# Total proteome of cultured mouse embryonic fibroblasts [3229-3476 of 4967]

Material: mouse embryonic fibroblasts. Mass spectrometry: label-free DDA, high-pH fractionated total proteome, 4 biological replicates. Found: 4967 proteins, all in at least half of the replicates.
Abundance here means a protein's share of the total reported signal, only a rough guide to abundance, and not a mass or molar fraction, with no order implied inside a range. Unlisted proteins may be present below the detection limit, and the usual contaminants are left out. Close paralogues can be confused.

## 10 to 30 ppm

| gene name | protein |
| --- | --- |
| Aar2 | Protein AAR2 homolog |
| Adarb1 | Double-stranded RNA-specific editase 1 |
| Adissp | Adipose-secreted signaling protein |
| Agk | Acylglycerol kinase, mitochondrial |
| Ahsa2 | Activator of 90 kDa heat shock protein ATPase homolog 2 |
| Ak4 | Adenylate kinase 4, mitochondrial |
| Alkbh5 | RNA demethylase ALKBH5 |
| Anapc7 | Anaphase-promoting complex subunit 7 |
| Araf | Serine/threonine-protein kinase A-Raf |
| Arfgef2 | Brefeldin A-inhibited guanine nucleotide-exchange protein 2 |
| Arhgap17 | Rho GTPase-activating protein 17 |
| Arhgap35 | Rho GTPase-activating protein 35 |
| Armcx3 | Armadillo repeat-containing X-linked protein 3 |
| Arpin | Arpin |
| Atp6v0a2 | V-type proton ATPase 116 kDa subunit a 2 |
| B4gat1 | Beta-1,4-glucuronyltransferase 1 |
| Babam1 | BRISC and BRCA1-A complex member 1 |
| Bet1l | BET1-like protein |
| Bud13 | BUD13 homolog |
| Camlg | Guided entry of tail-anchored proteins factor CAMLG |
| Cbll1 | E3 ubiquitin-protein ligase Hakai |
| Ccdc137 | Coiled-coil domain-containing protein 137 |
| Ccdc88a | Girdin |
| Ccdc97 | Coiled-coil domain-containing protein 97 |
| Ccnt1 | Cyclin-T1 |
| Cdc40 | Pre-mRNA-processing factor 17 |
| Cdc42bpa | Serine/threonine-protein kinase MRCK alpha |
| Cdca3 | Cell division cycle-associated protein 3 |
| Cdk11b | Cyclin-dependent kinase 11B |
| Cdk5rap3 | CDK5 regulatory subunit-associated protein 3 |
| Cenpe | Centromere-associated protein E |
| Cep43 | Centrosomal protein 43 |
| Chek1 | Serine/threonine-protein kinase Chk1 |
| Chmp7 | Charged multivesicular body protein 7 |
| Chtf18 | Chromosome transmission fidelity protein 18 homolog |
| Ckm | Creatine kinase M-type |
| Cks1b | Cyclin-dependent kinases regulatory subunit 1 |
| Clcc1 | Chloride channel CLIC-like protein 1 |
| Clip2 | CAP-Gly domain-containing linker protein 2 |
| Clptm1l | Lipid scramblase CLPTM1L |
| Cmtr1 | Cap-specific mRNA (nucleoside-2'-O-)-methyltransferase 1 |
| Cnot7 | CCR4-NOT transcription complex subunit 7 |
| Cog3 | Conserved oligomeric Golgi complex subunit 3 |
| Commd2 | COMM domain-containing protein 2 |
| Cops7b | COP9 signalosome complex subunit 7b |
| Cpne2 | Copine-2 |
| Cpped1 | Serine/threonine-protein phosphatase CPPED1 |
| Cpt1a | Carnitine O-palmitoyltransferase 1, liver isoform |
| Ctc1 | CST complex subunit CTC1 |
| Ctdspl2 | CTD small phosphatase-like protein 2 |
| Cyld | Ubiquitin carboxyl-terminal hydrolase CYLD |
| Dbt | Lipoamide acyltransferase component of branched-chain alpha-keto acid dehydrogenase complex, mitochondrial |
| Dcaf7 | DDB1- and CUL4-associated factor 7 |
| Dctpp1 | dCTP pyrophosphatase 1 |
| Ddrgk1 | DDRGK domain-containing protein 1 |
| Ddx41 | Probable ATP-dependent RNA helicase DDX41 |
| Dennd4c | DENN domain-containing protein 4C |
| Dhps | Deoxyhypusine synthase |
| Dnajc1 | DnaJ homolog subfamily C member 1 |
| Dock5 | Dedicator of cytokinesis protein 5 |
| Dynlt1 | Dynein light chain Tctex-type 1 |
| Dysf | Dysferlin |
| Echdc1 | Ethylmalonyl-CoA decarboxylase |
| Eef1akmt4 | EEF1A lysine methyltransferase 4 |
| Egln1 | Egl nine homolog 1 |
| Eif2ak2 | Interferon-induced, double-stranded RNA-activated protein kinase |
| Eif4g3 | Eukaryotic translation initiation factor 4 gamma 3 |
| Eml3 | Echinoderm microtubule-associated protein-like 3 |
| Enah | Protein enabled homolog |
| Eno2 | Gamma-enolase |
| Epb41 | Protein 4.1 |
| Ephb2 | Ephrin type-B receptor 2 |
| Epn2 | Epsin-2 |
| Ercc3 | General transcription and DNA repair factor IIH helicase/translocase subunit XPB |
| Erfe | Erythroferrone |
| Ergic2 | Endoplasmic reticulum-Golgi intermediate compartment protein 2 |
| Exosc4 | Exosome complex component RRP41 |
| Ext2 | Exostosin-2 |
| Farp2 | FERM, ARHGEF and pleckstrin domain-containing protein 2 |
| Fbxw11 | F-box/WD repeat-containing protein 11 |
| Fdx1 | Adrenodoxin, mitochondrial |
| Fkbp15 | FK506-binding protein 15 |
| Fnta | Protein farnesyltransferase/geranylgeranyltransferase type-1 subunit alpha |
| Fntb | Protein farnesyltransferase subunit beta |
| Focad | Focadhesin |
| Frmd8 | FERM domain-containing protein 8 |
| Gabpb2 | GA-binding protein subunit beta-2 |
| Gatd3 | Glutamine amidotransferase-like class 1 domain-containing protein 3, mitochondrial |
| Ghitm | Growth hormone-inducible transmembrane protein |
| Git1 | ARF GTPase-activating protein GIT1 |
| Gle1 | mRNA export factor GLE1 |
| Gltp | Glycolipid transfer protein |
| Gosr1 | Golgi SNAP receptor complex member 1 |
| Gpn3 | GPN-loop GTPase 3 |
| Gpsm1 | G-protein-signaling modulator 1 |
| Grk6 | G protein-coupled receptor kinase 6 |
| Haus4 | HAUS augmin-like complex subunit 4 |
| Haus7 | HAUS augmin-like complex subunit 7 |
| Hax1 | HCLS1-associated protein X-1 |
| Hdhd2 | Haloacid dehalogenase-like hydrolase domain-containing protein 2 |
| Hgsnat | Heparan-alpha-glucosaminide N-acetyltransferase |
| Hmbs | Porphobilinogen deaminase |
| Hs1bp3 | HCLS1-binding protein 3 |
| Hsd17b7 | 3-keto-steroid reductase/17-beta-hydroxysteroid dehydrogenase 7 |
| Htt | Huntingtin |
| Iah1 | Isoamyl acetate-hydrolyzing esterase 1 homolog |
| Impa2 | Inositol monophosphatase 2 |
| Incenp | Inner centromere protein |
| Ints6 | Integrator complex subunit 6 |
| Ints8 | Integrator complex subunit 8 |
| Irgq | Immunity-related GTPase family Q protein |
| Isg15 | Ubiquitin-like protein ISG15 |
| Isg20l2 | Interferon-stimulated 20 kDa exonuclease-like 2 |
| Itch | E3 ubiquitin-protein ligase Itchy |
| Jund | Transcription factor JunD |
| Klf16 | Krueppel-like factor 16 |
| Kras | GTPase KRas |
| Kri1 | Protein KRI1 homolog |
| L2hgdh | L-2-hydroxyglutarate dehydrogenase, mitochondrial |
| Lats1 | Serine/threonine-protein kinase LATS1 |
| Lpcat1 | Lysophosphatidylcholine acyltransferase 1 |
| Lrch4 | Leucine-rich repeat and calponin homology domain-containing protein 4 |
| Lztfl1 | Leucine zipper transcription factor-like protein 1 |
| Mcam | Cell surface glycoprotein MUC18 |
| Med14 | Mediator of RNA polymerase II transcription subunit 14 |
| Med16 | Mediator of RNA polymerase II transcription subunit 16 |
| Mfsd5 | Molybdate-anion transporter |
| Mia2 | Melanoma inhibitory activity protein 2 |
| Mphosph8 | M-phase phosphoprotein 8 |
| Mrps14 | Small ribosomal subunit protein uS14m |
| Mrps5 | Small ribosomal subunit protein uS5m |
| Mthfsd | Methenyltetrahydrofolate synthase domain-containing protein |
| Naa35 | N-alpha-acetyltransferase 35, NatC auxiliary subunit |
| Nanp | N-acylneuraminate-9-phosphatase |
| Napg | Gamma-soluble NSF attachment protein |
| Nedd1 | Protein NEDD1 |
| Nedd8 | Ubiquitin-like protein NEDD8 |
| Nenf | Neudesin |
| Nfs1 | Cysteine desulfurase |
| Nid2 | Nidogen-2 |
| Nqo1 | NAD(P)H dehydrogenase [quinone] 1 |
| Nt5dc3 | 5'-nucleotidase domain-containing protein 3 |
| Ntan1 | Protein N-terminal asparagine amidohydrolase |
| Orc1 | Origin recognition complex subunit 1 |
| Os9 | Protein OS-9 |
| Pak4 | Serine/threonine-protein kinase PAK 4 |
| Pcdh19 | Protocadherin-19 |
| Pcm1 | Pericentriolar material 1 protein |
| Pcyt2 | Ethanolamine-phosphate cytidylyltransferase |
| Pgs1 | CDP-diacylglycerol--glycerol-3-phosphate 3-phosphatidyltransferase, mitochondrial |
| Pias1 | E3 SUMO-protein ligase PIAS1 |
| Pias4 | E3 SUMO-protein ligase PIAS4 |
| Pisd | Phosphatidylserine decarboxylase proenzyme, mitochondrial |
| Plscr1 | Phospholipid scramblase 1 |
| Plxdc2 | Plexin domain-containing protein 2 |
| Pmvk | Phosphomevalonate kinase |
| Pnisr | Arginine/serine-rich protein PNISR |
| Pon3 | Serum paraoxonase/lactonase 3 |
| Postn | Periostin |
| Ppox | Protoporphyrinogen oxidase |
| Ppp3r1 | Calcineurin subunit B type 1 |
| Prmt6 | Protein arginine N-methyltransferase 6 |
| Psap | Prosaposin |
| Psmb8 | Proteasome subunit beta type-8 |
| Q80X32 | UPF0461 protein C5orf24 homolog |
| R3hcc1 | R3H and coiled-coil domain-containing protein 1 |
| Rabgap1 | Rab GTPase-activating protein 1 |
| Rabgef1 | Rab5 GDP/GTP exchange factor |
| Rad18 | E3 ubiquitin-protein ligase RAD18 |
| Rbm15b | Putative RNA-binding protein 15B |
| Rbm4 | RNA-binding protein 4 |
| Rbmx | RNA-binding motif protein, X chromosome |
| Rcbtb2 | RCC1 and BTB domain-containing protein 2 |
| Relch | RAB11-binding protein RELCH |
| Retreg3 | Reticulophagy regulator 3 |
| Riox1 | Ribosomal oxygenase 1 |
| Rmdn3 | Regulator of microtubule dynamics protein 3 |
| Rnaseh2c | Ribonuclease H2 subunit C |
| Rnf121 | E3 ubiquitin ligase Rnf121 |
| Rptor | Regulatory-associated protein of mTOR |
| Rrp7a | Ribosomal RNA-processing protein 7 homolog A |
| Rsrc2 | Arginine/serine-rich coiled-coil protein 2 |
| Rwdd4 | RWD domain-containing protein 4 |
| Scarf2 | Scavenger receptor class F member 2 |
| Sigmar1 | Sigma non-opioid intracellular receptor 1 |
| Sin3b | Paired amphipathic helix protein Sin3b |
| Sirt1 | NAD-dependent protein deacetylase sirtuin-1 |
| Sirt2 | NAD-dependent protein deacetylase sirtuin-2 |
| Ska3 | SKA complex subunit 3 |
| Slc12a4 | Solute carrier family 12 member 4 |
| Slc12a7 | Solute carrier family 12 member 7 |
| Slc27a4 | Long-chain fatty acid transport protein 4 |
| Slc30a7 | Zinc transporter 7 |
| Slc9a1 | Sodium/hydrogen exchanger 1 |
| Smap2 | Stromal membrane-associated protein 2 |
| Smarcad1 | SWI/SNF-related matrix-associated actin-dependent regulator of chromatin subfamily A containing DEAD/H box 1 |
| Smg9 | Nonsense-mediated mRNA decay factor SMG9 |
| Snta1 | Alpha-1-syntrophin |
| Sod1 | Superoxide dismutase [Cu-Zn] |
| Sos1 | Son of sevenless homolog 1 |
| Spc24 | Kinetochore protein Spc24 |
| Srgap2 | SLIT-ROBO Rho GTPase-activating protein 2 |
| Stard13 | StAR-related lipid transfer protein 13 |
| Ston1 | Stonin-1 |
| Sts | Steryl-sulfatase |
| Stx4 | Syntaxin-4 |
| Syap1 | Synapse-associated protein 1 |
| Syf2 | Pre-mRNA-splicing factor SYF2 |
| Tab1 | TGF-beta-activated kinase 1 and MAP3K7-binding protein 1 |
| Taf9 | Transcription initiation factor TFIID subunit 9 |
| Tanc1 | Protein TANC1 |
| Taok1 | Serine/threonine-protein kinase TAO1 |
| Tbc1d17 | TBC1 domain family member 17 |
| Tdrd3 | Tudor domain-containing protein 3 |
| Tmem259 | Membralin |
| Tmem33 | Transmembrane protein 33 |
| Tmem63a | Mechanosensitive cation channel TMEM63A |
| Tmem65 | Transmembrane protein 65 |
| Tor2a | Torsin-2A |
| Tp53bp1 | TP53-binding protein 1 |
| Tp53rkb | EKC/KEOPS complex subunit Tp53rkb |
| Tram2 | Translocating chain-associated membrane protein 2 |
| Trappc11 | Trafficking protein particle complex subunit 11 |
| Trim3 | Tripartite motif-containing protein 3 |
| Trmt1l | tRNA (guanine(27)-N(2))-dimethyltransferase |
| Tsc22d4 | TSC22 domain family protein 4 |
| Tuba1c | Tubulin alpha-1C chain |
| Ube2g1 | Ubiquitin-conjugating enzyme E2 G1 |
| Ubl7 | Ubiquitin-like protein 7 |
| Ubp1 | Upstream-binding protein 1 |
| Ufl1 | E3 UFM1-protein ligase 1 |
| Ufsp2 | Ufm1-specific protease 2 |
| Usp16 | Ubiquitin carboxyl-terminal hydrolase 16 |
| Usp3 | Ubiquitin carboxyl-terminal hydrolase 3 |
| Uxs1 | UDP-glucuronic acid decarboxylase 1 |
| Vamp4 | Vesicle-associated membrane protein 4 |
| Virma | Protein virilizer homolog |
| Vps11 | Vacuolar protein sorting-associated protein 11 homolog |
| Vps16 | Vacuolar protein sorting-associated protein 16 homolog |
| Vps37c | Vacuolar protein sorting-associated protein 37C |
| Wdr54 | WD repeat-containing protein 54 |
| Wfs1 | Wolframin |
| Zdhhc20 | Palmitoyltransferase ZDHHC20 |
| Zfand5 | AN1-type zinc finger protein 5 |
| Znf593 | Zinc finger protein 593 |
| Zng1 | Zinc-regulated GTPase metalloprotein activator 1 |
| Zswim8 | Zinc finger SWIM domain-containing protein 8 |
| Zzef1 | Zinc finger ZZ-type and EF-hand domain-containing protein 1 |